Title: Trypanosoma cruzi Nucleoside 2-deoxyribosyltransferase (Tc00.1047053506737.100) [Q4DGS2]

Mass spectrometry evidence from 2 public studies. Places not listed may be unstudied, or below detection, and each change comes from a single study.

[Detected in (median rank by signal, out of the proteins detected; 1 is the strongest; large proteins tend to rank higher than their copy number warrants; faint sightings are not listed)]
epimastigotes | rank 2300 of 7500 (1 study)
cultured cells | rank 1200 of 1900 (1 study)
amastigotes | rank 2700 of 4700 (1 study)